## Mus musculus Slc36a2 (Proton-coupled amino acid transporter 2)

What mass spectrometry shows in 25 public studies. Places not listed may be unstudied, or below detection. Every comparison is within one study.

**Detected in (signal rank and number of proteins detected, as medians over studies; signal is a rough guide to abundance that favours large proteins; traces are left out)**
gonadal white adipocytes	#1400 of 7600 (1 study)
brown adipose tissue	#1600 of 4500 (10 studies, middle half 1400 to 1800)
adipose tissue	#2500 of 6500 (1 study)
epididymal white adipose tissue	#3100 of 6200 (3 studies, 2400 to 3800)
subcutaneous adipose tissue	#3900 of 8700 (1 study)
sciatic nerve	#3800 of 6400 (3 studies, 2400 to 4200)
subcutaneous white adipose tissue	#3700 of 6100 (3 studies, 3500 to 3700)
visceral adipose tissue	#4600 of 8700 (1 study)
mammary xenograft tumor (Homo sapiens with Mus musculus)	#4700 of 8100 (1 study)
gonadal adipose tissue	#4200 of 6400 (1 study)

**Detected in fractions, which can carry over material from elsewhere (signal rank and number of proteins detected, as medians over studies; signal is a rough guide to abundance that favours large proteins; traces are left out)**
brown adipocytes, mitochondria	#840 of 3200 (1 study)

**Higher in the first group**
adenine-induced chronic kidney disease vs control diet, both vehicle-treated — tibial bone marrow of adult male C57BL/6JCrl mice — 1.5× (n=5)
high-fat diet-induced obesity vs chow-fed control — inguinal white adipose tissue of adult male C57BL/6J mice — 2.9× (n=5)
14-week-old vs 4-week-old females — sciatic nerve of C57BL/6J mice — 1.5× (n=3)
high-fat diet vs control diet — subcutaneous white adipose tissue of adult male C57BL/6 mice — 3.1× (n=6)
high-fat diet in low responders vs control diet — subcutaneous white adipose tissue of adult male C57BL/6 mice — 2.2× (n=5)
cold (5 °C) vs thermoneutral (30 °C), 3 weeks — subcutaneous white adipose tissue of male C57BL/6J mice — 1.8× (n=5)

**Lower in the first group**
medium from Atg7 knockout adipocytes vs medium from wild type adipocytes, both on high-fat diet — medium conditioned for 24 h by gonadal white adipose tissue adipocytes from high-fat-diet-fed mice — 4.7× (n=4)
spared nerve injury vs sham surgery, 14 days after — sciatic nerve of 4-week-old male mice — 1.8× (n=6)

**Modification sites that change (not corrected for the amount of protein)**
K26 ubiquitination (K-GG remnant) (Q8BHK3): high-fat diet-induced obesity vs lean chow diet — epididymal white adipose tissue of male C57BL/6J mice — 4.3× higher (n=3)
S9 phosphorylation (Q8BHK3): insulin (100 nM, 10 min) vs no insulin, in control cells — mouse 3T3-L1 adipocytes differentiated in culture — 1.6× higher (n=6)
S9 phosphorylation (Q8BHK3): insulin (100 nM, 10 min) vs no insulin, in MPQ-treated cells — mouse 3T3-L1 adipocytes differentiated in culture — 1.8× higher (n=4)
S9 phosphorylation (Q8BHK3): chronic insulin vs untreated, both insulin-stimulated — mouse 3T3-L1 adipocytes differentiated in culture — 1.7× lower (n=4)
S9 phosphorylation (Q8BHK3): dexamethasone vs untreated, both insulin-stimulated — mouse 3T3-L1 adipocytes differentiated in culture — 5.5× lower (n=4); this study has 2 more such comparisons
T14 phosphorylation (Q8BHK3): dexamethasone vs untreated, both unstimulated — mouse 3T3-L1 adipocytes differentiated in culture — 5× lower (n=4)